Title: Homo sapiens NUBPL Iron-sulfur cluster transfer protein NUBPL (entries 1 to 176 of 352)

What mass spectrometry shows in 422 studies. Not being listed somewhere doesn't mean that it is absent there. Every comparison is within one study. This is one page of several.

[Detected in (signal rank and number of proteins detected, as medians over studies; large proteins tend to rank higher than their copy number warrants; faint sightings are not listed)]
* interventricular septum; #730 of 5400 (1 study)
* VL-17A cells; #930 of 6100 (1 study)
* left ventricle; #1000 of 5000 (5 studies, 790 to 1100)
* Huh7 cells (Homo sapiens with Severe acute respiratory syndrome coronavirus 2); #1300 of 7600 (1 study)
* cardiac microtissues; #790 of 2800 (1 study)
* right atrium; #1100 of 5200 (2 studies, 1000 to 1200)
* left atrium; #1100 of 5300 (1 study)
* colon goblet cells; #1300 of 6800 (1 study)
* occipital artery; #1000 of 4200 (1 study)
* Huh7 cells (Homo sapiens with MERS coronavirus); #1300 of 6900 (1 study)
* right ventricle myocardium; #830 of 2600 (1 study)
* SW1463 cells; #1500 of 8600 (1 study)
* right atrial appendage; #1100 of 3900 (1 study)
* temporal artery; #1200 of 4200 (1 study)
* heart left ventricle; #1100 of 3100 (5 studies, 610 to 1400)
* Huh7 cells; #1700 of 7100 (10 studies, middle half 1200 to 2600)
* heart; #1300 of 4200 (3 studies, 1300 to 1400)
* skin tumor; #1700 of 6500 (1 study)
* transplanted colon organoids; #1500 of 4700 (1 study)
* rectal cancer; #1400 of 4000 (1 study)
* Huh7 cells (Homo sapiens with SARS coronavirus); #1900 of 6500 (1 study)
* soleus muscle; #1400 of 3600 (1 study)
* mammary xenograft tumor (Homo sapiens with Mus musculus); #2100 of 8100 (1 study)
* left ventricle myocardium; #1200 of 2700 (2 studies, 1000 to 1400)
* kidney cortex; #1600 of 4600 (2 studies, 1500 to 1800)
* pancreas; #1900 of 6200 (3 studies, 1500 to 2500)
* 2-cell embryo; #1900 of 6100 (1 study)
* hepatocyte spheroids; #1400 of 3100 (1 study)
* NCI-H660 cells; #2500 of 9500 (1 study)
* kidney tubulointerstitium; #2100 of 6800 (1 study)
* prefrontal cortex; #2400 of 8500 (1 study)
* Huh7 cells (Homo sapiens with Dengue virus); #1100 of 1800 (1 study)
* Huh7 cells (Homo sapiens with Poliovirus); #1100 of 1800 (1 study)
* HepG2 cells; #2300 of 7000 (16 studies, middle half 2000 to 2700)
* subcutaneous adipose tissue; #1900 of 4800 (2 studies, 1800 to 2100)
* Huh7 cells (Homo sapiens with Zika virus); #1200 of 1800 (1 study)
* HEK293T cells (Homo sapiens with Severe acute respiratory syndrome coronavirus 2); #2000 of 5200 (1 study)
* bone marrow plasma cells; #2200 of 5900 (1 study)
* N/TERT-1 keratinocytes; #2400 of 6900 (1 study)
* 293T cells (Homo sapiens with Severe acute respiratory syndrome coronavirus 2); #2500 of 7600 (1 study)
* 293T cells; #2500 of 7600 (1 study)
* iPSC-derived astrocytes; #2400 of 6800 (3 studies, 1800 to 4000)
* thyroid gland; #1800 of 4000 (1 study)
* germinal vesicle oocytes; #2300 of 6000 (1 study)
* myocardium; #1600 of 2800 (1 study)
* craniopharyngioma; #2200 of 5300 (1 study)
* patient-derived tumoroids; #2500 of 6600 (1 study)
* skeletal muscle fibers; #1700 of 3200 (1 study)
* adipocytes; #1700 of 3000 (1 study)
* retinal pigment epithelium; #2600 of 7100 (1 study)
* HepAD38 cells; #2100 of 4400 (1 study)
* Purkinje cells; #1800 of 3400 (1 study)
* proximal tubular epithelial cells; #2600 of 6400 (1 study)
* A549 cells (Homo sapiens with Influenza A virus); #3000 of 8600 (3 studies, 2900 to 5800)
* iPSC-derived dopaminergic neurons; #3000 of 8800 (1 study)
* HPAC cells; #2600 of 6100 (1 study)
* skeletal muscle; #1900 of 3400 (4 studies, 400 to 2700)
* cultured breast cell line; #2700 of 6900 (1 study)
* exocrine pancreas parenchyma; #2500 of 5900 (1 study)
* Huh-7 Lunet cells; #1700 of 2700 (1 study)
* cardiac organoids; #2400 of 5200 (2 studies, 2100 to 2700)
* jejunal enterocytes; #2600 of 6200 (1 study)
* iPSC-derived cardiomyocytes; #2700 of 6300 (4 studies, 1600 to 4400)
* hepatocytes; #2000 of 3500 (5 studies, 1300 to 2300)
* differentiated neural progenitor cells; #2600 of 5900 (1 study)
* LNCaP cells; #2700 of 6400 (4 studies, 1500 to 3400)
* PEO1 cells; #2700 of 6300 (1 study)
* AsPC-1 cells; #2500 of 5300 (2 studies, 740 to 4300)
* breast tumor; #2600 of 5700 (2 studies, 1700 to 3500)
* PC-3 cells; #3000 of 7500 (5 studies, 2200 to 4600)
* colon organoids; #3000 of 7500 (1 study)
* blastocyst; #2700 of 5800 (1 study)
* H441 cells; #3100 of 7700 (2 studies, 3000 to 3300)
* T47D cells; #2200 of 3700 (6 studies, 1100 to 3300)
* organotypic epidermis; #2900 of 6700 (1 study)
* stem cell-derived islets; #2500 of 4700 (1 study)
* mobilized peripheral blood CD34+ cells; #3300 of 8300 (1 study)
* kidney; #2100 of 3200 (5 studies, 1300 to 2300)
* premotor cortex; #2200 of 3700 (1 study)
* leukemic stem/progenitor cells; #3300 of 7800 (1 study)
* thoracic aorta; #3100 of 6800 (1 study)
* liver; #2600 of 5000 (10 studies, middle half 2500 to 2800)
* primary hepatocytes; #2700 of 5400 (2 studies)
* RERF-LC-KJ cells; #2100 of 3300 (1 study)
* BT-20 cells; #3400 of 8100 (1 study)
* entorhinal cortex; #2600 of 4800 (1 study)
* OMM2.5 cells; #2200 of 3400 (1 study)
* differentiated neurons; #2200 of 3200 (1 study)
* skeletal muscle myotubes; #2200 of 3300 (1 study)
* BE(2)-C cells; #3300 of 7400 (1 study)
* colorectal adenoma; #2800 of 5200 (2 studies, 2400 to 3100)
* colon; #2900 of 5600 (2 studies)
* induced hepatocytes; #3000 of 5900 (1 study)
* cultured adipocytes; #3000 of 6000 (1 study)
* colon mucosa; #2700 of 4900 (1 study)
* tumor; #3100 of 6200 (1 study)
* colorectal tumor; #3500 of 8000 (2 studies, 3000 to 4000)
* exocrine pancreas; #3000 of 5800 (2 studies, 2100 to 3800)
* perirhinal cortex; #2800 of 4900 (1 study)
* A549 cells (Homo sapiens with Human adenovirus C serotype 5); #3000 of 5600 (1 study)
* Calu-3 cells; #3400 of 7400 (2 studies, 3000 to 3900)
* colorectal cancer organoids; #3200 of 6200 (1 study)
* MCF10A cells; #3500 of 7300 (4 studies, 2700 to 4400)
* iPSC-derived macrophages; #3900 of 9100 (1 study)
* EBC-1 cells; #3400 of 7100 (1 study)
* THP-1 macrophages (Homo sapiens with Vaccinia virus); #3500 of 7200 (1 study)
* BT-474 cells; #3200 of 6100 (3 studies, 1600 to 4000)
* MIA PaCa-2 cells; #3400 of 7000 (3 studies, 3100 to 4700)
* MCF7 and T47D cells; #3600 of 7400 (1 study)
* DU145 cells; #3300 of 6200 (2 studies, 3000 to 3500)
* diffuse intrinsic pontine glioma cells; #2600 of 3800 (1 study)
* low-grade serous ovarian carcinoma cell lines; #3100 of 5500 (1 study)
* LGG275 astrocytoma cells; #3000 of 5300 (1 study)
* GSC456 glioblastoma stem cells; #3500 of 7000 (1 study)
* HEK293 cells; #3600 of 7200 (23 studies, middle half 3000 to 4100)
* SaOS-2 cells; #3100 of 5400 (2 studies, 1700 to 4500)
* 22Rv1 cells; #3500 of 6700 (3 studies, 2800 to 5000)
* adrenal gland; #3500 of 6900 (2 studies, 2400 to 4700)
* iPSC-derived neurons; #3700 of 7500 (2 studies, 3500 to 3800)
* NCI-H292 cells; #3300 of 6000 (1 study)
* white matter; #3100 of 5200 (2 studies, 2400 to 3900)
* Caco-2 cells (Homo sapiens with Severe acute respiratory syndrome coronavirus 2); #3700 of 7400 (1 study)
* temporal cortex; #3200 of 5300 (1 study)
* THP-1 macrophages; #3700 of 7100 (1 study)
* keratinocytes; #3100 of 4900 (1 study)
* pancreatic islets; #3000 of 4700 (1 study)
* T-REx-293 cells; #4100 of 8900 (1 study)
* jejunal mucosa; #3500 of 6400 (1 study)
* prostate cancer cells; #4000 of 8400 (2 studies, 3500 to 4500)
* cancer-associated fibroblasts; #3500 of 6400 (1 study)
* cancer cell lines; #3700 of 6900 (2 studies, 3100 to 4200)
* A431 cells; #3500 of 6200 (2 studies, 1900 to 5000)
* breast; #3800 of 7300 (1 study)
* T-ALL cells; #3800 of 7500 (1 study)
* Panc 10.05 cells; #3300 of 5500 (1 study)
* gastric cancer cell lines; #3900 of 7500 (1 study)
* colon cancer cells; #3500 of 6100 (1 study)
* MCF7 cells; #4000 of 7900 (8 studies, middle half 3100 to 4600)
* HEK293T cells; #3800 of 7000 (17 studies, middle half 3000 to 4200)
* melanoma; #3800 of 7300 (1 study)
* liver metastasis; #3800 of 7000 (1 study)
* urothelial cells (Homo sapiens with BK polyomavirus); #3900 of 7500 (1 study)
* cerebral cortex; #3400 of 5600 (1 study)
* urothelial cells; #4000 of 7500 (1 study)
* EA.hy926 cells; #4100 of 7900 (2 studies, 3800 to 4300)
* nasal epithelium ALI culture (Homo sapiens with Severe acute respiratory syndrome coronavirus 2); #3000 of 4300 (1 study)
* liver spheroids; #3500 of 5900 (1 study)
* pancreatic neuroendocrine neoplasm; #3800 of 7000 (1 study)
* hippocampus; #3300 of 5000 (2 studies, 3200 to 3300)
* Caco-2 cells; #3900 of 7100 (2 studies, 3800 to 4000)
* HL-60 cells; #3500 of 5700 (1 study)
* choroid plexus organoids; #3700 of 6300 (1 study)
* HMC3 cells; #4200 of 8100 (2 studies, 3600 to 4800)
* A549 cells (Homo sapiens with Influenza B virus); #3400 of 5300 (1 study)
* DAOY cells; #3900 of 7000 (1 study)
* DLD-1 cells; #4100 of 7800 (2 studies)
* LS1034 cells; #4100 of 7900 (1 study)
* RC-K8 cells; #4100 of 7800 (1 study)
* midbrain organoids; #3700 of 6300 (1 study)
* granulosa cells; #3200 of 4600 (1 study)
* SCaBER cells; #3400 of 5400 (1 study)
* CD34+ hematopoietic stem/progenitor cells; #3900 of 7000 (1 study)
* synovial membrane; #3900 of 7000 (1 study)
* valve interstitial cells; #4100 of 7600 (1 study)
* VCaP cells; #4000 of 7100 (1 study)
* iPSC-derived astrocytes (Homo sapiens with JC polyomavirus); #4200 of 7600 (1 study)
* QBI-293 cells; #4000 of 7000 (1 study)
* ovarian tumor; #4400 of 8100 (2 studies, 3800 to 4900)
* SK-MEL-28 cells; #5000 of 11000 (1 study)
* A549-ACE2 cells (Homo sapiens with Severe acute respiratory syndrome coronavirus 2); #3800 of 6300 (1 study)
* 1321N1 cells; #5000 of 11000 (1 study)
* MD55A3 cells; #4300 of 7700 (1 study)
* KURAMOCHI cells; #3500 of 5100 (1 study)
* iPSC-derived midbrain dopaminergic neurons; #4000 of 6800 (2 studies, 3800 to 4200)
* TEX cells; #4000 of 6800 (1 study)
* cervical squamous cell carcinoma cells; #3900 of 6300 (1 study)